## Intracellular metabolites of human BT-474 breast cancer cells after 40 µM rotenone

BT-474 is an oestrogen receptor-positive, HER2-amplified human breast carcinoma line. Cells were exposed to 40 µM rotenone or the DMSO vehicle for 24 h, then extracted with cold methanol for targeted metabolite measurement. Rotenone is a plant isoflavonoid that blocks mitochondrial complex I, preventing the oxidation of NADH by the respiratory chain. It served here as a reference complex I inhibitor in a study of compounds sold as fatty acid synthase inhibitors.

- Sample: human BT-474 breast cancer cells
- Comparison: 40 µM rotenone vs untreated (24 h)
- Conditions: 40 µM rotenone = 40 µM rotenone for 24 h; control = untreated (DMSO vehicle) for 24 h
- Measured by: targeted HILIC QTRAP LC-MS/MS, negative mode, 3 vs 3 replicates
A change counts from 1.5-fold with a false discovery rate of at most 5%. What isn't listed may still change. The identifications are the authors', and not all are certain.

Of 74 compounds compared, 17 were higher and 22 lower in “40 µM rotenone” than in “control”.

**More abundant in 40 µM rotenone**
{"molecule": "4-Aminobenzoic acid", "fold change": "8x", "consistent replicates": "3/3", "q": 0.0002}
{"molecule": "Lysine", "fold change": "5x", "consistent replicates": "3/3", "q": "2e-05"}
{"molecule": "Lactic acid", "fold change": "3.9x", "consistent replicates": "3/3", "q": "1e-05"}
{"molecule": "Citrulline", "fold change": "2.9x", "consistent replicates": "3/3", "q": "2e-05"}
{"molecule": "Cystine", "fold change": "2.8x", "consistent replicates": "3/3", "q": 0.01}
{"molecule": "NADH", "fold change": "2.8x", "consistent replicates": "3/3", "q": 0.001}
{"molecule": "Arginine", "fold change": "2.3x", "consistent replicates": "3/3", "q": 0.0001}
{"molecule": "Phenylalanine", "fold change": "2.1x", "consistent replicates": "3/3", "q": 0.0001}
{"molecule": "Valine", "fold change": "2x", "consistent replicates": "3/3", "q": "4e-05"}
{"molecule": "Threonine", "fold change": "1.9x", "consistent replicates": "3/3", "q": 0.0009}
{"molecule": "Histidine", "fold change": "1.9x", "consistent replicates": "3/3", "q": 0.0001}
{"molecule": "Tryptophan", "fold change": "1.9x", "consistent replicates": "3/3", "q": 0.0001}
{"molecule": "Leucine", "fold change": "1.8x", "consistent replicates": "3/3", "q": 0.0003}
{"molecule": "Isoleucine", "fold change": "1.6x", "consistent replicates": "3/3", "q": 0.0003}
{"molecule": "Tyrosine", "fold change": "1.6x", "consistent replicates": "3/3", "q": 0.0009}
{"molecule": "Riboflavin", "fold change": "1.6x", "consistent replicates": "3/3", "q": 0.04}
{"molecule": "Cysteine", "fold change": "1.5x", "consistent replicates": "3/3", "q": 0.01}

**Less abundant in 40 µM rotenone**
{"compound": "Succinyl-CoA", "fold change": "40x", "consistent replicates": "3/3", "q": "4e-05"}
{"compound": "Succinic acid", "fold change": "33x", "consistent replicates": "3/3", "q": "1e-05"}
{"compound": "Oxaloacetic acid", "fold change": "23x", "consistent replicates": "3/3", "q": 0.0009}
{"compound": "2-Oxoglutaric acid", "fold change": "12x", "consistent replicates": "3/3", "q": "1e-05"}
{"compound": "Propionyl-CoA", "fold change": "10x", "consistent replicates": "3/3", "q": 0.0003}
{"compound": "Malonyl-CoA", "fold change": "4.1x", "consistent replicates": "3/3", "q": "1e-05"}
{"compound": "Fumaric acid", "fold change": "3.4x", "consistent replicates": "3/3", "q": "1e-05"}
{"compound": "Oleoyl-CoA", "fold change": "3.2x", "consistent replicates": "3/3", "q": 0.01}
{"compound": "Palmitoyl-CoA", "fold change": "2.9x", "consistent replicates": "3/3", "q": 0.005}
{"compound": "Malic acid", "fold change": "2.7x", "consistent replicates": "3/3", "q": "1e-05"}
{"compound": "Butyryl-CoA", "fold change": "2.4x", "consistent replicates": "3/3", "q": 0.0003}
{"compound": "Palmitoleoyl-CoA", "fold change": "2.1x", "consistent replicates": "3/3", "q": 0.01}
{"compound": "Taurine", "fold change": "2.1x", "consistent replicates": "3/3", "q": "3e-05"}
{"compound": "Myristoyl-CoA", "fold change": "2x", "consistent replicates": "3/3", "q": 0.003}
{"compound": "NAD+", "fold change": "2x", "consistent replicates": "3/3", "q": 0.0001}
{"compound": "Uric acid", "fold change": "1.9x", "consistent replicates": "3/3", "q": 0.0003}
{"compound": "Pantothenic acid", "fold change": "1.8x", "consistent replicates": "3/3", "q": "4e-05"}
{"compound": "Butyric acid", "fold change": "1.8x", "consistent replicates": "3/3", "q": "4e-05"}
{"compound": "Aspartic acid", "fold change": "1.8x", "consistent replicates": "3/3", "q": "5e-05"}
{"compound": "FAD", "fold change": "1.8x", "consistent replicates": "3/3", "q": 0.0009}
{"compound": "myo-Inositol", "fold change": "1.6x", "consistent replicates": "3/3", "q": 0.0004}
{"compound": "Acetyl-CoA", "fold change": "1.6x", "consistent replicates": "3/3", "q": 0.0004}

Succinyl-CoA, succinate, oxaloacetate and 2-oxoglutarate fall many-fold while NADH rises and NAD+ falls, the pattern expected when NADH can no longer be reoxidised by complex I and the TCA cycle stalls; lactate rises as cells lean on glycolysis. Malonyl-CoA and several long-chain acyl-CoAs are also lower. This dose is far above what is needed to block complex I, so effects unrelated to respiration cannot be ruled out.